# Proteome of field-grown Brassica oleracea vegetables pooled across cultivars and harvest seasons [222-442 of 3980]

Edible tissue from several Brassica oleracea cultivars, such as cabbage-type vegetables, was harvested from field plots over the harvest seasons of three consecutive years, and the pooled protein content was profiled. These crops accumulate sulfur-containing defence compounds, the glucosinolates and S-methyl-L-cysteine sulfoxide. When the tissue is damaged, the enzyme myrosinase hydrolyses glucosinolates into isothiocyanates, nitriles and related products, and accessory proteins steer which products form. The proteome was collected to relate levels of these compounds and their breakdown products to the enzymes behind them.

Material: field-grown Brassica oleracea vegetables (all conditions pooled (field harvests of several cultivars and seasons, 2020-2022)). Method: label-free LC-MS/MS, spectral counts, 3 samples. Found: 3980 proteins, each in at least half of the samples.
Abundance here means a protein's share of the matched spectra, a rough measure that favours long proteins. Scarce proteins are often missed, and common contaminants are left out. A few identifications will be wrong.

Id,Protein name,Share (ppm),Seen in
XP_013629883.1,aquaporin PIP2-7-like,930,3/3
XP_013602014.1,chalcone--flavonone isomerase,910,3/3
XP_013629825.1,UDP-glucuronic acid decarboxylase 3,910,3/3
XP_013601710.1,aminopeptidase M1,900,3/3
XP_013605261.1,"probable monodehydroascorbate reductase, cytoplasmic isoform 3",900,3/3
XP_013606393.1,40S ribosomal protein S8-1,890,3/3
Bo6g010830.1,mitochondrial lipoamide dehydrogenase 1,890,2/3
XP_013607094.1,nucleoside diphosphate kinase 1,880,3/3
XP_013586008.1,phospholipase D alpha 1,880,3/3
XP_013591365.1,alanine--tRNA ligase,880,3/3
XP_013629032.1,"ribulose bisphosphate carboxylase/oxygenase activase, chloroplastic isoform X1",880,3/3
XP_013613806.1,kunitz-type serine protease inhibitor DrTI-like,880,3/3
XP_013597783.1,coatomer subunit beta-1 isoform X1,880,3/3
XP_013622192.1,"pyruvate dehydrogenase E1 component subunit beta-1, mitochondrial",880,3/3
XP_013595345.1,"ATP synthase subunit d, mitochondrial",880,3/3
XP_013592620.1,peroxidase 12,870,3/3
XP_013593143.1,enoyl-[acyl-carrier-protein] reductase,870,3/3
XP_013605925.1,"peptidyl-prolyl cis-trans isomerase CYP20-3, chloroplastic",870,3/3
XP_013586890.1,"glycine--tRNA ligase 1, mitochondrial",870,3/3
Bo4g164970.1,Uncharacterized protein,870,2/3
XP_013631509.1,tRNA-aminoacylation cofactor arc1,870,3/3
XP_013611398.1,calreticulin-1,860,3/3
XP_013633659.1,60S acidic ribosomal protein P2-2-like,860,3/3
XP_013631348.1,superoxide dismutase,860,3/3
XP_013628949.1,staphylococcal nuclease domain-containing protein 1-like,850,3/3
XP_013585518.1,importin subunit beta-1,850,3/3
XP_013635786.1,heat shock 70 kDa protein 15,850,3/3
XP_013622057.1,"citrate synthase 4, mitochondrial-like",840,3/3
XP_013637580.1,protein WVD2-like 1,840,3/3
Bo8g083070.1,Histone H4,840,2/3
XP_013610989.1,"chaperone protein ClpB3, chloroplastic-like",830,3/3
XP_013629573.1,T-complex protein 1 subunit theta,830,3/3
XP_013604865.1,"aldehyde dehydrogenase family 2 member B7, mitochondrial isoform X1",830,3/3
Bo5g009630.1,Uncharacterized protein,830,2/3
XP_013622739.1,NADH-cytochrome b5 reductase-like protein,820,3/3
XP_013617540.1,superoxide dismutase,820,3/3
XP_013593096.1,proteasome subunit alpha type-6-B,820,3/3
XP_013620360.1,14-3-3-like protein GF14 lambda,820,3/3
XP_013636110.1,"cysteine synthase, chloroplastic/chromoplastic",820,3/3
XP_013622410.1,"elongation factor Tu, mitochondrial-like",810,3/3
XP_013613804.1,kunitz-type trypsin inhibitor-like 1 protein,810,3/3
XP_013604206.1,uncharacterized protein LOC106311552,810,3/3
XP_013592574.1,protein disulfide isomerase-like 1-5,810,3/3
XP_013611979.1,"sulfite reductase [ferredoxin], chloroplastic",810,3/3
XP_013625271.1,glutathione S-transferase F3-like,810,3/3
XP_013637399.1,ADP-ribosylation factor 1-like isoform X1,800,2/3
XP_013604019.1,uncharacterized protein LOC106311369,800,3/3
XP_013634887.1,"6-phosphogluconate dehydrogenase, decarboxylating 3",800,2/3
XP_013592581.1,26S proteasome non-ATPase regulatory subunit 3 homolog B,790,3/3
XP_013629414.1,nascent polypeptide-associated complex subunit alpha-like protein 1,790,3/3
XP_013611103.1,"ferredoxin-dependent glutamate synthase 1, chloroplastic/mitochondrial",790,3/3
XP_013629203.1,"probable monodehydroascorbate reductase, cytoplasmic isoform 4",790,3/3
XP_013611746.1,"NAD-dependent malic enzyme 2, mitochondrial",790,3/3
XP_013604933.1,synaptotagmin-1,790,3/3
XP_013587936.1,60S ribosomal protein L9-1,790,3/3
XP_013587414.1,uncharacterized protein LOC106295946,780,3/3
XP_013596904.1,"aspartate--tRNA ligase 2, cytoplasmic",780,3/3
Bo6g079650.1,,780,2/3
XP_013583518.1,myelin transcription factor 1-like,780,3/3
XP_013603985.1,ran-binding protein 1 homolog a,770,3/3
XP_013604492.1,ran-binding protein 1 homolog a-like,770,3/3
XP_013588249.1,kunitz-type serine protease inhibitor DrTI-like,770,3/3
XP_013624312.1,T-complex protein 1 subunit gamma,760,3/3
XP_013595314.1,"glycine dehydrogenase (decarboxylating) 1, mitochondrial",760,3/3
XP_013636445.1,cysteine proteinase RD21a isoform X1,760,3/3
XP_013622265.1,protein disulfide-isomerase like 2-1-like,750,3/3
XP_013622455.1,protein ASPARTIC PROTEASE IN GUARD CELL 2-like,740,3/3
XP_013631191.1,probable peroxygenase 3,740,3/3
XP_013616063.1,60S ribosomal protein L7-2,740,3/3
XP_013636240.1,"NADH dehydrogenase [ubiquinone] iron-sulfur protein 1, mitochondrial",740,3/3
XP_013615284.1,"probable phospholipid hydroperoxide glutathione peroxidase 6, mitochondrial isoform X1",740,3/3
XP_013590121.1,40S ribosomal protein S13-2 isoform X1,740,3/3
XP_013601569.1,coatomer subunit gamma,730,3/3
XP_013599907.1,proteasome subunit alpha type-7-A,730,3/3
XP_013631377.1,glycine-rich RNA-binding protein GRP2A,730,3/3
XP_013630174.1,glutathione S-transferase U5-like,730,3/3
XP_013625156.1,protein PXR1,730,3/3
XP_013598533.1,"probable fructose-bisphosphate aldolase 2, chloroplastic",730,3/3
XP_013592120.1,polyadenylate-binding protein 8,730,3/3
XP_013601543.1,importin subunit alpha-2-like,720,3/3
XP_013602219.1,histone H3.v1-like,720,3/3
XP_013635951.1,ubiquitin-NEDD8-like protein RUB2,710,3/3
XP_013615305.1,"nucleoside diphosphate kinase III, chloroplastic/mitochondrial",710,3/3
XP_013608373.1,peroxidase 34,710,3/3
XP_013598911.1,ATP-dependent 6-phosphofructokinase 3,710,3/3
XP_013599994.1,"naringenin,2-oxoglutarate 3-dioxygenase",710,3/3
XP_013628965.1,probable mediator of RNA polymerase II transcription subunit 37c,710,3/3
XP_013622918.1,"20 kDa chaperonin, chloroplastic",710,3/3
XP_013630100.1,fasciclin-like arabinogalactan protein 2,710,3/3
XP_013638103.1,transaldolase isoform X1,710,3/3
XP_013611457.1,heat shock protein 90-1,710,3/3
XP_013605947.1,"monodehydroascorbate reductase, chloroplastic",700,3/3
XP_013600469.1,non-specific lipid-transfer protein 2-like,700,3/3
XP_013631023.1,26S protease regulatory subunit 10B homolog A,700,3/3
XP_013630745.1,aldehyde dehydrogenase family 7 member A1,700,3/3
XP_013592053.1,glutamate decarboxylase 2,690,3/3
XP_013620998.1,"glutamate--tRNA ligase, cytoplasmic",690,3/3
XP_013613800.1,kunitz-type serine protease inhibitor DrTI-like,690,3/3
XP_013629121.1,clathrin light chain 2,690,3/3
XP_013597712.1,chaperone protein dnaJ 10,690,3/3
Bo8g105920.1,Uncharacterized protein,680,2/3
XP_013622246.1,peptidyl-prolyl cis-trans isomerase CYP18-3,680,3/3
XP_013592287.1,14-3-3-like protein GF14 omega,680,3/3
Bo5g131590.1,epithiospecifier modifier 1,680,2/3
XP_013624023.1,"ruBisCO large subunit-binding protein subunit alpha, chloroplastic-like",670,2/3
XP_013620217.1,MLP-like protein 31,670,3/3
XP_013637378.1,3-isopropylmalate dehydratase large subunit,670,3/3
XP_013593472.1,probable xyloglucan endotransglucosylase/hydrolase protein 7,670,3/3
XP_013612476.1,40S ribosomal protein S6-2,670,3/3
XP_013636226.1,delta-1-pyrroline-5-carboxylate synthase A isoform X1,670,3/3
XP_013625277.1,40S ribosomal protein S10-3-like,670,3/3
XP_013629021.1,glycine-rich RNA-binding protein 10,660,3/3
XP_013629357.1,"heat shock 70 kDa protein 10, mitochondrial",660,3/3
XP_013600524.1,glycerophosphodiester phosphodiesterase GDPDL3,660,3/3
XP_013591672.1,"lipoxygenase 2, chloroplastic-like",660,3/3
XP_013614757.1,60S ribosomal protein L12-2,660,3/3
XP_013622449.1,40S ribosomal protein S4-2,650,3/3
XP_013630535.1,ubiquitin receptor RAD23c,650,3/3
XP_013591629.1,kunitz-type serine protease inhibitor DrTI-like,650,3/3
XP_013622706.1,SAL1 phosphatase,650,3/3
XP_013600510.1,60S ribosomal protein L24-2,650,3/3
XP_013592374.1,beta-D-glucopyranosyl abscisate beta-glucosidase-like,650,3/3
XP_013630206.1,uncharacterized protein LOC106336039,650,3/3
XP_013629856.1,"phosphoglycerate kinase 1, chloroplastic",650,3/3
XP_013600294.1,"probable ATP synthase 24 kDa subunit, mitochondrial",650,3/3
XP_013612086.1,"NADH dehydrogenase [ubiquinone] flavoprotein 1, mitochondrial",640,3/3
Bo3g166890.1,,640,2/3
XP_013605123.1,"aminomethyltransferase, mitochondrial",640,3/3
XP_013592769.1,V-type proton ATPase subunit D,630,2/3
XP_013604602.1,"proline--tRNA ligase, cytoplasmic",630,3/3
XP_013633735.1,40S ribosomal protein S7,630,3/3
XP_013601362.1,profilin-1,630,3/3
XP_013604272.1,"triosephosphate isomerase, chloroplastic",630,3/3
XP_013636378.1,"acetyl-coenzyme A carboxylase carboxyl transferase subunit alpha, chloroplastic-like",630,3/3
XP_013585371.1,"carbamoyl-phosphate synthase large chain, chloroplastic",630,3/3
XP_013616205.1,60S ribosomal protein L6-3-like,630,3/3
XP_013599981.1,profilin-1-like,620,3/3
XP_013629732.1,"probable fructose-bisphosphate aldolase 2, chloroplastic",620,3/3
XP_013637843.1,UDP-glycosyltransferase 71B2-like,620,3/3
XP_013628985.1,putative leucine-rich repeat-containing protein DDB_G0290503,620,3/3
Bo3g084070.1,,620,2/3
XP_013599454.1,"heat shock 70 kDa protein 6, chloroplastic",620,3/3
XP_013630268.1,thioredoxin reductase 2-like,620,3/3
XP_013606961.1,60S ribosomal protein L9-2,620,3/3
XP_013637117.1,"3-hydroxyisobutyryl-CoA hydrolase-like protein 3, mitochondrial",620,3/3
XP_013636628.1,"triosephosphate isomerase, cytosolic",620,3/3
Bo2g164070.1,,610,2/3
XP_013632142.1,osmotin-like protein,610,3/3
XP_013604352.1,"peroxiredoxin-2E, chloroplastic",610,3/3
XP_013614932.1,"50S ribosomal protein L12-1, chloroplastic-like",610,3/3
XP_013608710.1,adenylate kinase 4,610,3/3
XP_013588410.1,lectin-like protein At1g53070,610,3/3
XP_013611266.1,FAM10 family protein At4g22670,610,3/3
XP_013636738.1,DEAD-box ATP-dependent RNA helicase 37,610,3/3
XP_013622815.1,phosphomannomutase-like,600,3/3
XP_013604395.1,ERBB-3 BINDING PROTEIN 1-like isoform X1,600,3/3
XP_013591530.1,dolichyl-diphosphooligosaccharide--protein glycosyltransferase subunit 1A,600,3/3
XP_013613004.1,T-complex protein 1 subunit beta-like,600,3/3
Bo3g062170.1,,600,2/3
XP_013628650.1,heat shock protein 90-2,600,2/3
Bo9g152510.1,Uncharacterized protein,600,2/3
XP_013587289.1,"probable phosphoglucomutase, cytoplasmic 1",590,3/3
XP_013613161.1,fasciclin-like arabinogalactan protein 1,590,3/3
XP_013584570.1,40S ribosomal protein S24-1,590,3/3
XP_013633968.1,40S ribosomal protein S13-2-like,590,3/3
XP_013628772.1,phototropin-1,590,3/3
XP_013629109.1,translationally-controlled tumor protein homolog,590,3/3
XP_013607335.1,uncharacterized protein LOC106313944,590,3/3
XP_013628233.1,40S ribosomal protein S16-3,590,3/3
XP_013591505.1,UDP-glucose:glycoprotein glucosyltransferase isoform X1,590,3/3
XP_013620700.1,ubiquitin carboxyl-terminal hydrolase 12-like isoform X1,590,3/3
XP_013592562.1,protein STRICTOSIDINE SYNTHASE-LIKE 9-like,580,3/3
XP_013623996.1,26S proteasome non-ATPase regulatory subunit 2 homolog A-like,580,3/3
XP_013602602.1,60S ribosomal protein L36-2,580,3/3
XP_013636736.1,60S ribosomal protein L32-1,580,3/3
XP_013637473.1,shikimate O-hydroxycinnamoyltransferase-like,580,3/3
XP_013595941.1,40S ribosomal protein S25-4,580,3/3
XP_013602344.1,60S ribosomal protein L23a-2,580,3/3
XP_013598220.1,V-type proton ATPase subunit H,570,3/3
XP_013615950.1,NADP-dependent malic enzyme 2-like,570,3/3
XP_013628872.1,CSC1-like protein ERD4,570,3/3
XP_013587505.1,spermidine synthase 1,570,3/3
XP_013593271.1,dolichyl-diphosphooligosaccharide--protein glycosyltransferase 48 kDa subunit,570,3/3
Bo7g111270.1,Uncharacterized protein,570,2/3
XP_013592092.1,patellin-1-like,570,3/3
XP_013611805.1,beta-adaptin-like protein B,560,3/3
Bo8g058250.1,secretion-associated RAS super family 1,560,2/3
XP_013599115.1,"threonine--tRNA ligase, mitochondrial-like",560,3/3
Bo3g183840.1,Malate dehydrogenase,560,2/3
XP_013605560.1,"phosphoglucan phosphatase DSP4, chloroplastic",560,3/3
XP_013586383.1,"pyruvate dehydrogenase E1 component subunit alpha-3, chloroplastic",560,3/3
Bo5g092980.1,,560,2/3
XP_013612332.1,2-hydroxyacyl-CoA lyase,560,3/3
XP_013600096.1,60S ribosomal protein L19-1,560,3/3
XP_013586674.1,protein disulfide-isomerase like 2-2,560,3/3
XP_013597206.1,early nodulin-like protein 2 isoform X1,560,3/3
XP_013626083.1,aquaporin PIP1-2-like isoform X2,560,3/3
Bo1g022370.1,Elongation factor Tu,550,2/3
XP_013600005.1,nucleosome assembly protein 1,550,3/3
XP_013616246.1,"gamma carbonic anhydrase-like 1, mitochondrial",550,3/3
XP_013629229.1,"heat shock 70 kDa protein 9, mitochondrial",550,3/3
XP_013612198.1,"NADH dehydrogenase [ubiquinone] flavoprotein 2, mitochondrial",550,3/3
XP_013622662.1,T-complex protein 1 subunit eta-like,550,3/3
Bo3g026900.1,,550,2/3
XP_013605541.1,delta-1-pyrroline-5-carboxylate synthase B,550,3/3
XP_013607454.1,uncharacterized protein LOC106314049,550,3/3
XP_013593390.1,"argininosuccinate synthase, chloroplastic-like",550,3/3
XP_013592500.1,nudix hydrolase 3,540,3/3
XP_013629199.1,UTP--glucose-1-phosphate uridylyltransferase 1,540,3/3
XP_013586512.1,isoflavone reductase homolog P3 isoform X1,540,3/3
XP_013612104.1,60S ribosomal protein L4-1,540,3/3
XP_013595087.1,"tripeptidyl-peptidase 2, partial",540,3/3
XP_013612621.1,serine--tRNA ligase,540,3/3
XP_013604847.1,26S proteasome regulatory subunit 4 homolog A,540,2/3
XP_013620324.1,beta-glucosidase BoGH3B-like,540,3/3
XP_013605998.1,"bifunctional dTDP-4-dehydrorhamnose 3,5-epimerase/dTDP-4-dehydrorhamnose reductase",540,3/3
XP_013583862.1,40S ribosomal protein S19-1,540,3/3
XP_013629671.1,26S proteasome non-ATPase regulatory subunit 4 homolog,540,3/3
XP_013637700.1,UDP-D-apiose/UDP-D-xylose synthase 2,540,3/3
XP_013630198.1,"glutathione reductase, cytosolic-like",540,3/3
XP_013631563.1,protein disulfide-isomerase like 2-1,540,3/3